Title: Mus musculus Ppil4 (Peptidyl-prolyl cis-trans isomerase-like 4)

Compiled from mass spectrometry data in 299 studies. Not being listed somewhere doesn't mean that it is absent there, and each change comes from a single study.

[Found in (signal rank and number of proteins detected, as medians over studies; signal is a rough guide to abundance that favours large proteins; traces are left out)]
γδT17 cells: no. 730 of 6100 (1 study)
activated CD4+ T cells: no. 1100 of 4600 (2 studies, 680 to 1400)
lymph node T cells: no. 1300 of 7000 (1 study)
naive CD4+ T cells: no. 930 of 3500 (4 studies, 300 to 1500)
mini-oocytes: no. 1300 of 6000 (1 study)
Th2 cells: no. 1400 of 7200 (2 studies, 1400 to 1500)
B cells: no. 1500 of 6000 (3 studies, 1400 to 2900)
spinal cord macrophages: no. 1800 of 8400 (1 study)
forebrain excitatory neurons: no. 1400 of 4700 (1 study)
NSC-34 cells: no. 1700 of 6300 (1 study)
glomeruli: no. 2100 of 9700 (1 study)
spleen B cells: no. 1600 of 5900 (2 studies, 1500 to 1800)
cortical neurons: no. 1700 of 6200 (4 studies, 1200 to 2300)
E0771 cells: no. 1700 of 6000 (1 study)
CD8+ T cells: no. 1800 of 6700 (12 studies, middle half 1700 to 2500)
pluripotent stem cells: no. 1800 of 7000 (1 study)
activated B cells: no. 2000 of 7800 (2 studies, 1900 to 2000)
T cells: no. 1800 of 6100 (3 studies, 1200 to 2500)
CD4+ T cells: no. 1800 of 6600 (8 studies, middle half 1600 to 2100)
induced regulatory T cells: no. 1400 of 3800 (1 study)
cortical neurons (Mus musculus with West Nile virus): no. 1600 of 4800 (1 study)
preMegE bone marrow progenitors: no. 1500 of 4200 (1 study)
spermatogonia: no. 1800 of 5900 (2 studies, 1400 to 2100)
neocortex: no. 1700 of 5100 (1 study)
bone marrow pro/pre-B cells: no. 1500 of 4200 (1 study)
primary neurons: no. 2300 of 9200 (1 study)
preCFU-E bone marrow progenitors: no. 1600 of 4400 (1 study)
spleen T cells: no. 1400 of 3300 (1 study)
spermatocytes: no. 2000 of 7000 (1 study)
colon epithelium (Mus musculus with Citrobacter rodentium): no. 1900 of 6300 (1 study)
hepatoma cells: no. 2300 of 8600 (1 study)
inhibitory forebrain neurons: no. 1500 of 3800 (1 study)
reticulocytes: no. 1200 of 2500 (1 study)
Hepa 1-6 cells: no. 1900 of 6100 (2 studies, 1900 to 2000)
neural stem cells: no. 2000 of 6200 (2 studies, 1600 to 2300)
B16 cells: no. 1900 of 5600 (1 study)
embryo head: no. 2200 of 7400 (1 study)
naive CD8+ T cells: no. 1800 of 4700 (2 studies, 1500 to 2000)
Pfa1 cells: no. 1700 of 4100 (1 study)
mIMCD-3 cells: no. 1900 of 5100 (2 studies, 1400 to 2300)
oocytes: no. 1800 of 4700 (2 studies, 1700 to 1900)
mammary tumor cells: no. 1400 of 2700 (1 study)
embryonic cerebral cortex: no. 2100 of 6200 (2 studies, 2000 to 2200)
pre-B cells: no. 1500 of 3000 (2 studies, 1300 to 1700)
retina: no. 1900 of 4500 (9 studies, middle half 1500 to 2100)
round spermatids: no. 2200 of 6100 (2 studies, 1900 to 2500)
neural retina: no. 2200 of 6200 (2 studies, 2200 to 2300)
immortalized bone marrow-derived macrophages: no. 2100 of 5400 (2 studies, 1400 to 2700)
marginal zone B cells: no. 2000 of 4900 (1 study)
splenic marginal zone B cells: no. 2000 of 4900 (1 study)
MutuDC cells: no. 2400 of 6400 (1 study)
natural killer cells: no. 2000 of 4600 (2 studies, 1800 to 2100)
lung adenocarcinoma cells: no. 2200 of 5500 (1 study)
lung tumor: no. 2000 of 4400 (1 study)
activated splenocytes: no. 2200 of 5000 (1 study)
blood progenitor cells: no. 2800 of 8300 (1 study)
cortical GFP-negative cells: no. 2100 of 4700 (1 study)
diaphragm: no. 2400 of 6100 (1 study)
leukemia stem cells: no. 2400 of 6100 (2 studies, 1900 to 2800)
N9 microglia: no. 2400 of 6300 (1 study)
cytotoxic T cells: no. 2500 of 6600 (5 studies, 2100 to 2800)
ML-1 cells: no. 2600 of 7000 (1 study)
MH22a cells: no. 2500 of 6300 (1 study)
embryonic stem cells: no. 2200 of 5200 (21 studies, middle half 2100 to 2600)
lineage-negative bone marrow cells: no. 2000 of 4000 (1 study)
Ba/F3 cells: no. 2200 of 4900 (3 studies, 1500 to 2400)
T-cell blasts: no. 2100 of 4100 (1 study)
podocytes: no. 2800 of 7400 (1 study)
spleen: no. 2800 of 7500 (9 studies, middle half 1900 to 2900)
bone marrow inflammatory monocytes: no. 2700 of 6700 (1 study)
Neuro-2a cells: no. 2800 of 7200 (2 studies, 2300 to 3300)
microglia: no. 2700 of 6300 (7 studies, 1200 to 4300)
pancreatic islets: no. 3100 of 8400 (3 studies, 880 to 4100)
LM3 cells: no. 2600 of 5800 (1 study)
iKras PDAC cells: no. 2400 of 5100 (1 study)
hematopoietic progenitor cells: no. 2800 of 6600 (1 study)
embryonic fibroblasts: no. 2800 of 6500 (15 studies, middle half 2400 to 3500)
GT1-7 cells: no. 2200 of 4200 (1 study)
anterior presomitic mesoderm: no. 3000 of 7500 (1 study)
LLC cells: no. 2600 of 5500 (1 study)
bone marrow neutrophils: no. 2200 of 4000 (3 studies, 2000 to 2300)
posterior presomitic mesoderm: no. 3000 of 7400 (1 study)
CLU177 cells: no. 2300 of 4100 (1 study)
AML cells: no. 2700 of 5600 (1 study)
dentate gyrus granule cell layer: no. 2200 of 3700 (1 study)
CGR8 cells: no. 2800 of 6000 (1 study)
thymus: no. 3200 of 7800 (3 studies, 1600 to 3500)
lung neutrophils: no. 2300 of 4000 (2 studies, 2200 to 2400)
IMG microglial cells: no. 3200 of 7700 (2 studies)
MIN6 cells: no. 3400 of 8300 (1 study)
forebrain: no. 3300 of 7600 (1 study)
colon epithelial cells: no. 3200 of 7300 (2 studies, 2600 to 3800)
somites: no. 3300 of 7500 (1 study)
testis: no. 3200 of 7200 (5 studies, 2800 to 4100)
liver sinusoidal endothelial cells: no. 3100 of 6500 (1 study)
peritoneal macrophages: no. 3200 of 6800 (1 study)
muscle stem cells: no. 2900 of 5900 (2 studies, 2500 to 3400)
splenic red pulp macrophages: no. 3100 of 6400 (1 study)
fibroblasts: no. 3100 of 6400 (2 studies, 2600 to 3600)
NIH-3T3 cells: no. 3100 of 6200 (4 studies, 2600 to 3200)
blood basophils: no. 2400 of 3700 (1 study)
small cell lung cancer cells: no. 3000 of 5700 (1 study)
head: no. 3000 of 5800 (1 study)
BMA3.1A7 cells: no. 3000 of 5500 (1 study)
J774A.1 cells: no. 3100 of 5900 (1 study)
kidney medullary cells: no. 2600 of 4200 (1 study)
bone marrow-derived macrophages: no. 3300 of 6300 (5 studies, 3000 to 4300)
blastocyst: no. 3000 of 5200 (2 studies, 2600 to 3300)
KPK cells: no. 2500 of 3700 (1 study)
mast cells: no. 3300 of 6600 (1 study)
MEF cells: no. 3000 of 5100 (1 study)
full-grown oocytes: no. 2700 of 4200 (1 study)
morula: no. 2700 of 4300 (2 studies, 1900 to 3600)
embryo: no. 3200 of 5700 (1 study)
skin fibroblasts: no. 3100 of 5400 (1 study)
colon: no. 4100 of 8800 (3 studies, 2000 to 5200)
gastruloids: no. 3100 of 5000 (1 study)
peritoneal mast cells: no. 3000 of 4700 (1 study)
immortalized macrophages: no. 3100 of 4900 (1 study)
cerebellum: no. 3600 of 6600 (5 studies, 2800 to 4600)
glomerular endothelial cells: no. 2800 of 4000 (1 study)
primary myoblasts: no. 3200 of 5000 (2 studies, 2900 to 3500)
preosteoclasts: no. 3400 of 5600 (1 study)
small intestine: no. 3500 of 6000 (2 studies, 3400 to 3700)
RAW264.7 cells: no. 3200 of 4900 (3 studies, 1900 to 3200)
cortical astrocytes: no. 3700 of 6500 (1 study)
ovary: no. 4100 of 7900 (1 study)
brain endothelial cells: no. 3400 of 5500 (1 study)
tenocytes: no. 3700 of 6200 (1 study)
bEnd.3 cells: no. 3400 of 5300 (2 studies)
cerebral cortex: no. 3800 of 6800 (5 studies, 1200 to 4600)
spinal cord stem cell cultures: no. 4100 of 7700 (1 study)
C2C12 cells: no. 3600 of 6100 (2 studies, 3200 to 4100)
kidney: no. 3900 of 6800 (3 studies, 3300 to 5400)
hippocampal neurons: no. 4200 of 8000 (1 study)
brain: no. 3900 of 6900 (8 studies, middle half 3600 to 4700)
Hoxb8 progenitor cells: no. 3300 of 4800 (1 study)
striatum: no. 4300 of 7700 (2 studies, 3600 to 4900)
forearm bone: no. 3900 of 6400 (1 study)
lung: no. 4400 of 7900 (7 studies, 3000 to 5400)
femur: no. 3900 of 6200 (1 study)
pelvis: no. 3900 of 6100 (1 study)
BV-2 cells: no. 4000 of 6200 (3 studies, 2000 to 4000)
astrocytes: no. 4000 of 6200 (1 study)
liver: no. 4400 of 7200 (17 studies, middle half 3100 to 4900)
blood myeloid cells: no. 4100 of 6000 (1 study)
hippocampus: no. 4400 of 7200 (4 studies, 3400 to 4600)
hepatocytes: no. 4400 of 7100 (2 studies, 3900 to 5000)
glomerulus: no. 4200 of 6200 (2 studies, 4100 to 4200)
lung fibroblasts: no. 4500 of 7100 (1 study)
B16-F10 cells: no. 4700 of 7400 (1 study)
brown adipose tissue: no. 5000 of 7900 (1 study)
paw skin: no. 4700 of 6900 (2 studies, 4500 to 4900)
cultured microglia: no. 4800 of 7000 (1 study)
intestinal epithelial cells: no. 4900 of 7300 (1 study)
thoracic aorta: no. 5100 of 7900 (1 study)
thalamus: no. 5400 of 8800 (1 study)
stomach: no. 4900 of 7100 (1 study)
large intestine: no. 4900 of 7300 (1 study)
visceral adipose tissue: no. 5500 of 8700 (1 study)
subcutaneous adipose tissue: no. 5600 of 8700 (1 study)

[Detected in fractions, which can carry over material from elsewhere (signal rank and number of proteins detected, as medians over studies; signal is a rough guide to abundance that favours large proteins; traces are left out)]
iKras PDAC cells, RNA-bound proteins (OOPS interface): no. 570 of 2200 (1 study)
embryonic stem cells, chromatin: no. 940 of 3500 (3 studies, 800 to 980)
early differentiated embryonic stem cells, chromatin: no. 1000 of 4200 (1 study)
embryonic stem cells, nucleus: no. 1400 of 6700 (1 study)
bone marrow, cytoplasm: no. 2200 of 8000 (1 study)

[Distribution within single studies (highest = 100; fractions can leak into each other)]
microglia 100, BV-2 cells 24, cultured microglia 10

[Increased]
distant normal liver tissue of mice with hepatocellular carcinoma; HCC recurrence vs no recurrence: 2x (n=7)
mouse embryonic fibroblast (MEF) cells; osmotic stress (sucrose 450 mosm/L, 24 h) vs control medium, both Bpgm knockdown: 1.5x (n=5)
oocyte-like cells (mini-oocytes) induced in culture from mouse embryonic stem cells vs fully grown oocytes collected from ovaries of mice; 4F mini-oocytes (day 21) vs in vivo fully grown oocytes: 6.4x (n=3)
oocyte-like cells (mini-oocytes) induced in culture from mouse embryonic stem cells vs fully grown oocytes collected from ovaries of mice; 8F mini-oocytes (day 21) vs in vivo fully grown oocytes: 3.9x (n=3)
NIH3T3 mouse fibroblast stable clones expressing human Erk1; Erk1 R84H vs wild-type Erk1, day 1: 1.6x (n=3)

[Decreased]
primary B cells from mouse lymph nodes, activated in culture; LPS + IL-4 stimulation vs naive: 1.7x (n=3)
B cells purified from lymph nodes of adult C57BL/6 mice; anti-CD40 (40 h) vs naive: 1.7x (n=3)
B cells purified from lymph nodes of adult C57BL/6 mice; anti-CD40 + IL-4 (40 h) vs naive: 2.7x (n=3)
B cells purified from lymph nodes of adult C57BL/6 mice; anti-IgM (40 h) vs naive: 2.6x (n=3)
B cells purified from lymph nodes of adult C57BL/6 mice; anti-IgM + anti-CD40 (40 h) vs naive: 2.5x (n=3); this study has 2 more such comparisons
CD8+ T cells from wild-type mice; CD3/CD28 stimulation for 48 h vs not stimulated, Foxk1 knockout: 1.6x (n=4)
mouse embryonic stem cell-derived gastruloids; 120 h vs 0 h: 1.5x (n=3)
mini-gut organoids grown from mouse Lgr5+ intestinal stem cells in Matrigel; differentiated enterocyte-like state (Wnt inhibition with IWP-2) vs crypt-like state (Wnt stimulation with CHIR99021): 1.7x (n=3)
mini-gut organoids grown in Matrigel from mouse Lgr5+ intestinal stem cells; differentiated (Wnt inhibition, IWP-2) vs crypt-like (Wnt stimulation, CHIR99021): 1.7x (n=3)
oocytes isolated from mouse ovaries; postnatal day 5 vs day 2: 2x (n=6)
subcutaneous white adipose tissue of male C57BL/6J mice; cold (5 °C) vs thermoneutral (30 °C), 3 weeks: 1.5x (n=5)

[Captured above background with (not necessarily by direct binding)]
RNA-bound peptides from brain cells of 12-week-old wild-type and R6/2 Huntington's disease model mice; UV cross-linked vs non-cross-linked, R6/2 model: quantified only in HD UV (n=5)
EU-RNA click-chemistry pull-downs from mouse embryonic stem cells; EU-labelled vs no-EU control, 6 h of NANOG degradation: quantified only in EU 6 h (n=3)
streptavidin pull-downs of biotinylated proteins from S-phase synchronized mouse NIH3T3 cells; MCM2-TurboID pull-down vs control: 2x (n=2)

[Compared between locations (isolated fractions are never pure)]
mouse neural stem cells; nucleus vs whole cell input: 1.8x higher (n=4)
Mus musculus; outer nuclear layer vs photoreceptor segments, in control mice: 8.2x higher (n=6)
Mus musculus T-cell blasts; TIS vs parental cell lysate: quantified only in CD4 T cells (n=3)
Mus musculus T-cell blasts; exosomes vs parental cell lysate: 6.7x lower (n=3)

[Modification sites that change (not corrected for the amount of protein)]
S178 phosphorylation (Q9CXG3): mouse embryonic stem cells (E14TG2a) differentiated towards epiblast-like cells; 72 h of epiblast-like cell induction vs untreated: 2.1x lower (n=4)